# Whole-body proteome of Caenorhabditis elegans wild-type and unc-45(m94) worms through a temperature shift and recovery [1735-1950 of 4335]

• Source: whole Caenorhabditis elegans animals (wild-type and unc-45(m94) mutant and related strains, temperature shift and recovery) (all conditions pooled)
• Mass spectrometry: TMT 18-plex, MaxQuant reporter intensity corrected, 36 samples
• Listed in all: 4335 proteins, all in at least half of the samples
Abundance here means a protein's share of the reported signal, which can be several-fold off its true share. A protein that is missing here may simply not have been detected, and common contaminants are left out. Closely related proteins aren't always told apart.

1735. ubc-20, UBC core domain-containing protein [Q9TZ69] | 88 ppm
1736. nfu-1, NFU1 iron-sulfur cluster scaffold homolog, mitochondrial [Q21915] | 88 ppm
1737. cyn-12, Peptidyl-prolyl cis-trans isomerase [Q18445] | 88 ppm
1738. CELE_F52B5.2, Protein kinase domain-containing protein [Q20643] | 88 ppm
1739. ajm-1, Apical junction molecule ajm-1 [A0A1C3NSL9] | 88 ppm
1740. par-1, Serine/threonine-protein kinase par-1 [Q9TW45] | 87 ppm
1741. CELE_Y54F10AR.1, Phosphatidylinositol transfer protein N-terminal domain-containing protein [Q965T2] | 87 ppm
1742. pfn-2, Profilin-2 [Q20025] | 87 ppm
1743. prdh-1, Proline dehydrogenase 1, mitochondrial [O45228] | 87 ppm
1744. K12H4.3, Ribosome biogenesis protein BRX1 homolog [P34524] | 87 ppm
1745. soc-2, Leucine-rich repeat protein soc-2 [Q22875] | 87 ppm
1746. F40A3.3, Phosphatidylethanolamine-binding protein homolog F40A3.3 [O16264] | 87 ppm
1747. wago-4, Argonaute protein wago-4 [O62275] | 87 ppm
1748. CELE_H14E04.2, Winged helix-turn-helix domain-containing protein [H2L0A4] | 87 ppm
1749. CELE_Y54G11A.2, Coiled-coil domain-containing protein 25 [Q9XW03] | 87 ppm
1750. CELE_Y76B12C.3, Selenoprotein F [Q9N4C6] | 86 ppm
1751. ttr-46, Transthyretin-like protein 46 [Q22285] | 86 ppm
1752. sftb-6, Splicing factor 3B subunit 6-like protein [Q8ITY4] | 86 ppm
1753. unc-18, Acetylcholine regulator unc-18 [P34815] | 86 ppm
1754. atg-18, Autophagy-related protein 18 [O16466] | 86 ppm
1755. exc-4, Chloride intracellular channel exc-4 [Q8WQA4] | 85 ppm
1756. rbm-26, RRM domain-containing protein [A0A2K5ATT0] | 85 ppm
1757. faxc-1, GST N-terminal domain-containing protein [Q9NA74] | 85 ppm
1758. pid-3, Protein pid-3 [O76616] | 85 ppm
1759. agef-1, SEC7 domain-containing protein [G5EFH7] | 85 ppm
1760. CELE_ZK546.2, Disease resistance R13L4/SHOC-2-like LRR domain-containing protein [Q23526] | 85 ppm
1761. rsp-2, Probable splicing factor, arginine/serine-rich 2 [Q23120] | 85 ppm
1762. lin-53, Probable histone-binding protein lin-53 [P90916] | 85 ppm
1763. ddx-10, ATP-dependent RNA helicase [Q9N478] | 85 ppm
1764. ttbk-8.2, non-specific serine/threonine protein kinase [Q18553] | 85 ppm
1765. CELE_F58B3.6, Interferon-related developmental regulator N-terminal domain-containing protein [Q20965] | 85 ppm
1766. CELE_F17C8.9, Aspartate dehydrogenase domain-containing protein [C0P278] | 85 ppm
1767. mua-3, Transmembrane cell adhesion receptor mua-3 [P34576] | 85 ppm
1768. vha-6, V-type proton ATPase 116 kDa subunit a 3 [G5EGP4] | 85 ppm
1769. CELE_T21B10.3, THO complex subunit 2 [Q22624] | 85 ppm
1770. ZK1127.4, Protein BCCIP homolog [Q23402] | 84 ppm
1771. xpo-2, Exportin-2 [Q965V4] | 84 ppm
1772. fzo-1, Transmembrane GTPase fzo-1 [Q23424] | 84 ppm
1773. cpi-1, Cystatin cpi-1 [G5EDZ9] | 84 ppm
1774. let-502, Rho-associated protein kinase let-502 [P92199] | 84 ppm
1775. mrpl-48, Small ribosomal subunit protein uS10 domain-containing protein [O44159] | 84 ppm
1776. bag-1, BAG family molecular chaperone regulator 1 [O44739] | 84 ppm
1777. yop-1, Receptor expression-enhancing protein [Q9N4G8] | 84 ppm
1778. CELE_W02H5.8, Triokinase/FMN cyclase [Q9N5C4] | 83 ppm
1779. pks-1, Fatty acid synthase [Q18559] | 83 ppm
1780. hrpf-1, RRM domain-containing protein [Q9BIB7] | 83 ppm
1781. tank-1, Poly [ADP-ribose] polymerase tankyrase [Q9TXQ1] | 83 ppm
1782. tomm-22, Mitochondrial import receptor subunit TOM22 homolog [O17287] | 83 ppm
1783. C53H9.3, 30S ribosomal protein S18 [Q2A956] | 83 ppm
1784. ssp-9, Sperm-specific class P protein 9/11 [Q23058] | 83 ppm
1785. hda-1, Histone deacetylase 1 [O17695] | 82 ppm
1786. akap-1, KH domain-containing protein akap-1 [Q09285] | 82 ppm
1787. pcyt-1, Putative choline-phosphate cytidylyltransferase [P49583] | 82 ppm
1788. CELE_R53.5, Peroxiredoxin-like 2A [Q22020] | 82 ppm
1789. cisd-1, Iron-binding zinc finger CDGSH type domain-containing protein [Q5FC71] | 82 ppm
1790. CELE_Y48A6B.7, CMP/dCMP-type deaminase domain-containing protein [Q9XXD0] | 82 ppm
1791. tsg-101, Tumor susceptibility gene 101 protein [O76258] | 82 ppm
1792. abhd-11.2, sn-1-specific diacylglycerol lipase ABHD11 [O45707] | 82 ppm
1793. dnj-16, J domain-containing protein [Q22028] | 82 ppm
1794. Q9TXI2, Non-specific protein-tyrosine kinase | 81 ppm
1795. CELE_W09C5.1, Ribosome biogenesis protein NSA2 homolog [G5EFH0] | 81 ppm
1796. F45G2.10, MIP18 family protein F45G2.10 [O62252] | 81 ppm
1797. CELE_F49C12.9, UBA domain-containing protein [P90879] | 81 ppm
1798. ttr-44, Transthyretin-like family protein [E3W741] | 81 ppm
1799. lis-1, Lissencephaly-1 homolog [Q9NDC9] | 81 ppm
1800. prp-6, Pre-mRNA-processing factor 6 [Q9GRZ2] | 81 ppm
1801. hint-1, Histidine triad nucleotide-binding protein 1 [P53795] | 81 ppm
1802. C48B6.2, U3 small nucleolar ribonucleoprotein protein imp3 [O01513] | 80 ppm
1803. C29E4.12, Protein FMC1 homolog [Q8MNU8] | 80 ppm
1804. ntl-2, NOT2/NOT3/NOT5 C-terminal domain-containing protein [B2MZA9] | 80 ppm
1805. CELE_Y17G7B.3, hydroxyacylglutathione hydrolase [Q9XXJ1] | 80 ppm
1806. cdc-73, Cell division cycle protein 73 [Q9N5U5] | 80 ppm
1807. tmed-4, GOLD domain-containing protein [Q9U1Z4] | 80 ppm
1808. sqt-3, Cuticle collagen 1 [P08124] | 80 ppm
1809. unc-132, NadR/Ttd14 AAA domain-containing protein [Q95ZK4] | 80 ppm
1810. cul-2, Cullin-2 [Q17390] | 80 ppm
1811. wdr-5.1, WD repeat-containing protein wdr-5.1 [Q17963] | 80 ppm
1812. clec-47, C-type lectin domain-containing protein [O18076] | 79 ppm
1813. cchl-1, Probable holocytochrome-c-type synthase [P53703] | 79 ppm
1814. nlp-31/nlp-28/nlp-30/…, Neuropeptide-like protein 31 [O44662] | 79 ppm
1815. rpb-6, Probable DNA-directed RNA polymerases I, II, and III subunit RPABC2 [Q17684] | 79 ppm
1816. cat-4, GTP cyclohydrolase 1 [Q19980] | 79 ppm
1817. ule-1, Chitin-binding type-2 domain-containing protein [X5M5P2] | 79 ppm, found in 24 of 36
1818. sut-2, Zinc finger CCCH domain-containing protein 14 [Q95XU6] | 79 ppm
1819. CELE_Y82E9BR.14, Glycolipid transfer protein domain-containing protein [Q9BKS2] | 79 ppm
1820. CELE_ZK1098.11, Protein NATD1 [G5EE42] | 79 ppm
1821. nck-1, NCK (Non-Catalytic region of tyrosine Kinase) adaptor protein family [Q95PW9] | 79 ppm
1822. acin-1, SAP domain-containing protein [P91156] | 79 ppm
1823. srap-1, Apple domain-containing protein [A0A5S9MNG3] | 79 ppm
1824. sago-1, Piwi-like protein [A0A0T7CIX3] | 79 ppm
1825. pqn-83, CX domain-containing protein [Q69YZ0] | 79 ppm
1826. smu-1, Smu-1 suppressor of mec-8 and unc-52 protein [G5EEG7] | 79 ppm
1827. CELE_M04B2.4, FAD-dependent oxidoreductase domain-containing protein 1 [Q21504] | 79 ppm
1828. vps-25, Vacuolar protein-sorting-associated protein 25 [Q9U354] | 78 ppm
1829. cbl-1, plant cystathionine gamma-synthase [O02215] | 78 ppm
1830. mrpl-23, Large ribosomal subunit protein uL23m [Q9GYS9] | 78 ppm
1831. wdfy-2, WD repeat and FYVE domain-containing protein 2 [Q18964] | 78 ppm
1832. crn-5, Exosome complex component RRP46 homolog [G5EG59] | 78 ppm
1833. ech-2, Enoyl-CoA hydratase domain-containing protein 3, mitochondrial [D1MN80] | 78 ppm
1834. mrpl-34, Large ribosomal subunit protein mL43 [O02220] | 78 ppm
1835. F14E5.2, Golgi apparatus protein 1 homolog [Q19459] | 78 ppm
1836. spg-7, AFG3-like protein spg-7 [Q9N3T5] | 78 ppm
1837. sly-1, Sec1 family domain-containing protein 1 [A7LPF3] | 78 ppm
1838. aly-1, Chromatin target of PRMT1 protein C-terminal domain-containing protein [Q17561] | 77 ppm
1839. plst-1, Calponin-homology (CH) domain-containing protein [U4PBU8] | 77 ppm
1840. ddx-46, RNA helicase [Q965K2] | 77 ppm
1841. CELE_F55A11.1, EF-hand domain-containing protein [Q20796] | 77 ppm
1842. hil-2, Histone H1.2 [P15796] | 77 ppm
1843. snx-6, PX domain-containing protein [D9PTP5] | 77 ppm
1844. ddx-23, Probable ATP-dependent RNA helicase DDX23 [Q95QN2] | 77 ppm
1845. CELE_F23B12.4, ShKT domain-containing protein [A8WHS3] | 77 ppm
1846. CELE_F18C12.3, Serum response factor-binding protein 1 [G5EFM7] | 77 ppm
1847. F25G6.8, Signal recognition particle 14 kDa protein [O16927] | 77 ppm
1848. lsm-6, U6 snRNA-associated Sm-like protein LSm6 [Q95XN6] | 77 ppm
1849. ckb-4, Choline/ethanolamine kinase [Q9GZF3] | 77 ppm
1850. tps-2, Alpha,alpha-trehalose-phosphate synthase [UDP-forming] 2 [O45380] | 76 ppm
1851. mpst-4, Putative thiosulfate sulfurtransferase mpst-4 [P91247] | 76 ppm
1852. klp-12, Kinesin-like protein klp-12 [G5EGS3] | 76 ppm
1853. CELE_H03E18.1, Apple domain-containing protein [Q94248] | 76 ppm
1854. tns-1, Tensin homolog [H2L045] | 76 ppm
1855. CELE_F54C9.9, Protein KRI1 homolog [Q20760] | 76 ppm
1856. cec-1, Chromo domain-containing protein cec-1 [P34618] | 76 ppm
1857. nol-10, NUC153 domain-containing protein [Q19974] | 76 ppm
1858. set-27, protein-histidine N-methyltransferase [Q9BL48] | 76 ppm
1859. cdc-5l, Cell division cycle 5-like protein [G5EFC4] | 76 ppm
1860. CELE_F10C1.9, LZ_Tnp_IS66 domain-containing protein [G4S1A4] | 76 ppm
1861. lec-9, Galectin [G5EC10] | 76 ppm
1862. saps-1, Serine/threonine-protein phosphatase 6 regulatory subunit [B2D6K9] | 76 ppm
1863. tpxl-1, TPX2 domain-containing protein [G5EDE7] | 76 ppm
1864. CELE_F55F10.1, Midasin [L8E6W9] | 75 ppm
1865. snu-66, SNU (Yeast Small NUclear ribonucleoprotein associated) homolog [O01524] | 75 ppm
1866. ddl-3, TPR_REGION domain-containing protein [Q7K742] | 75 ppm
1867. CELE_R02F2.7, Myb-binding protein 1A-like protein [Q21649] | 75 ppm
1868. trap-2, Translocon-associated protein subunit beta [Q22169] | 75 ppm
1869. mrpl-51, Large ribosomal subunit protein mL51 [Q22438] | 75 ppm
1870. ttr-41, Transthyretin-like family protein [Q86NH9] | 75 ppm
1871. dhs-18, Hydroxysteroid dehydrogenase-like protein 2 [Q18639] | 75 ppm
1872. CELE_T27A10.6, Uncharacterized protein [Q22822] | 75 ppm
1873. sbds-1, Ribosome maturation protein SBDS [Q23202] | 75 ppm
1874. har-1, Hemiasterlin resistant protein 1 [Q09254] | 75 ppm
1875. tag-267, Major sperm protein [Q23205] | 75 ppm
1876. ragc-1, Ras-related GTP-binding protein C [G5EGB3] | 74 ppm
1877. dph-5, diphthine methyl ester synthase [Q17514] | 74 ppm
1878. ehs-1, EHS-1 [Q9BIF4] | 74 ppm
1879. sptl-3, Serine palmitoyltransferase 3 [Q9XVI6] | 74 ppm
1880. cdk-1, Cyclin-dependent kinase 1 [P34556] | 74 ppm
1881. ubxn-6, UBX domain-containing protein 6 [Q8WTJ4] | 74 ppm
1882. dnj-7, J domain-containing protein [P91189] | 74 ppm
1883. npp-11, Nsp1_C domain-containing protein [O01576] | 74 ppm
1884. CELE_Y65B4BM.3, Domain of unknown function DB domain-containing protein [H1ZUX7] | 74 ppm
1885. rhi-1, Probable rho GDP-dissociation inhibitor [Q20496] | 74 ppm
1886. ZK632.9, Uncharacterized protein ZK632.9 [P34654] | 74 ppm
1887. swsn-1, SWI/SNF complex subunit SMARCC2 [G5EF87] | 74 ppm
1888. CELE_Y54H5A.2, Protein HGH1 homolog [Q9BL64] | 73 ppm
1889. cgp-1, GTP-binding protein cgp-1 [Q18905] | 73 ppm
1890. CELE_Y45F10B.13, Chitin-binding type-2 domain-containing protein [G5EDA8] | 73 ppm
1891. CELE_ZC15.1, C2H2-type domain-containing protein [O18265] | 73 ppm
1892. C47B2.9, RNA-binding S4 domain-containing protein [Q9U3L4] | 72 ppm
1893. let-70, Ubiquitin-conjugating enzyme E2 2 [P35129] | 72 ppm
1894. CELE_Y61A9LA.10, Bms1-type G domain-containing protein [Q9N306] | 72 ppm
1895. xrn-2, 5'-3' exoribonuclease 2 homolog [Q9U299] | 72 ppm
1896. isw-1, Chromatin-remodeling complex ATPase chain isw-1 [P41877] | 72 ppm
1897. CELE_K02B12.7, ADP-ribosylation factor GTPase-activating protein 1 [P90904] | 72 ppm
1898. clec-65, C-type lectin domain-containing protein [O45443] | 72 ppm
1899. cfim-1, Cleavage and polyadenylation specificity factor subunit 5 [Q93716] | 72 ppm
1900. coq-8, Atypical kinase coq-8, mitochondrial [Q18486] | 71 ppm
1901. C23H5.8, Reelin domain-containing protein [U4PRA9] | 71 ppm
1902. jmjd-5, N-acetyltransferase domain-containing protein [A0A2I2LDX7] | 71 ppm
1903. R05G6.4, Nitric oxide synthase-interacting protein homolog [Q21755] | 71 ppm
1904. CELE_F36A2.3, Malate dehydrogenase [G5EDM5] | 71 ppm
1905. CELE_Y47G6A.33, C6 domain-containing protein [A5A8P5] | 71 ppm
1906. gbf-1, Golgi-specific brefeldin A-resistance guanine nucleotide exchange factor 1 homolog [G5EGS5] | 71 ppm
1907. phf-5, PHD finger-like domain-containing protein 5A [G5EBY6] | 71 ppm
1908. ZK512.4, Signal recognition particle 9 kDa protein [P34642] | 71 ppm
1909. mek-2, Dual specificity mitogen-activated protein kinase kinase mek-2 [Q10664] | 70 ppm
1910. lpd-6, Brix domain-containing protein [O44991] | 70 ppm
1911. Y18D10A.9, Probable cytosolic iron-sulfur protein assembly protein CIAO1 homolog [Q9XW12] | 70 ppm
1912. odr-8, Ufm1-specific protease [Q94218] | 70 ppm
1913. pps-1, Bifunctional 3'-phosphoadenosine 5'-phosphosulfate synthase pps-1 [A0A061AE05] | 70 ppm
1914. pafo-1, RNA polymerase II-associated factor 1 homolog [P90783] | 70 ppm
1915. pfas-1, Probable phosphoribosylformylglycinamidine synthase [Q19311] | 70 ppm
1916. CELE_T03D8.6, Gamma-glutamyltransferase [Q9XTY7] | 70 ppm
1917. rha-1, ATP-dependent RNA helicase A [Q22307] | 70 ppm
1918. C01B10.11, DUF7596 domain-containing protein [Q3Y3Z9] | 70 ppm
1919. cka-1, Choline/ethanolamine kinase [B3GWD5] | 70 ppm
1920. mtch-1, Mitochondrial carrier [H2KYJ5] | 70 ppm
1921. mrpl-13, Ribosomal protein L13 [Q95QL2] | 70 ppm
1922. his-72/his-71/his-2, Histone H3.3 type 2 [Q9U281] | 70 ppm
1923. npp-12, BIG2 domain-containing protein [P91495] | 70 ppm
1924. sahd-1, Deoxynucleoside triphosphate triphosphohydrolase sahd-1 [Q09374] | 70 ppm
1925. nprt-1, Nicotinate phosphoribosyltransferase [Q95XX1] | 70 ppm
1926. arx-4, Probable actin-related protein 2/3 complex subunit 2 [Q8WTM6] | 69 ppm
1927. mak-2, MAP kinase-activated protein kinase mak-2 [Q965G5] | 69 ppm
1928. col-20, Nematode cuticle collagen N-terminal domain-containing protein [P91249] | 69 ppm
1929. ndub-6, NADH dehydrogenase [ubiquinone] 1 beta subcomplex subunit 6 [Q23597] | 69 ppm
1930. natc-2, N-terminal methionine N(alpha)-acetyltransferase NatC [O16486] | 69 ppm
1931. CELE_Y23H5B.5, U3 small nucleolar RNA-associated protein 15 homolog [Q9N477] | 69 ppm
1932. alg-2, Protein argonaute [Q86B39] | 69 ppm
1933. C01G10.9, Methylthioribose-1-phosphate isomerase [Q93169] | 69 ppm
1934. CELE_Y37D8A.19, Secreted protein [Q9XWU9] | 69 ppm
1935. spot-1, Putative methyltransferase spot-1 [Q10950] | 69 ppm
1936. CELE_T12D8.10, BolA family protein [Q69ZI6] | 69 ppm
1937. unc-57, Endophilin-A homolog [B1V8A0] | 69 ppm
1938. CELE_ZC434.9, ShKT domain-containing protein [Q23318] | 69 ppm
1939. png-1, Peptide-N(4)-(N-acetyl-beta-glucosaminyl)asparagine amidase [Q9TW67] | 68 ppm
1940. B0001.4, Probable uridine-cytidine kinase [Q17413] | 68 ppm
1941. rpb-8, Probable DNA-directed RNA polymerases I, II, and III subunit RPABC3 [Q19826] | 68 ppm
1942. ttr-17, Transthyretin-like family protein [Q9XWL1] | 68 ppm
1943. cps-6, Endonuclease G, mitochondrial [Q95NM6] | 68 ppm
1944. edc-3, DFDF domain-containing protein [Q21740] | 68 ppm
1945. kola-2, EGF-like domain-containing protein [Q7Z1P7] | 68 ppm
1946. eif-2bepsilon, Translation initiation factor eIF2B subunit epsilon [Q18994] | 68 ppm
1947. C49A9.9, FHA domain-containing protein [Q9BKP7] | 68 ppm
1948. CELE_F45E12.5, Large ribosomal subunit protein uL14m [Q20430] | 68 ppm
1949. CELE_Y41E3.1, Sulfatase domain-containing protein [O62436] | 68 ppm
1950. glrx-22, Glutaredoxin domain-containing protein [Q3Y400] | 68 ppm